Subtilisin-chymotrypsin inhibitor-2A (A0A3B5YQP2), Triticum aestivum

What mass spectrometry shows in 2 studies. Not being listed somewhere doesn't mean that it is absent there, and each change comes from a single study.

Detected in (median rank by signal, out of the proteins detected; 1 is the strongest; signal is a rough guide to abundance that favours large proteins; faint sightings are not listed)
* root: rank 1400 of 6100 (1 study)
* leaf: rank 2800 of 4100 (1 study)

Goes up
* leaves of hydroponically grown wheat seedlings (cultivar Leningradskaya 6) | drought (20% PEG-6000, 8 days) vs control | 1.9x (n=3)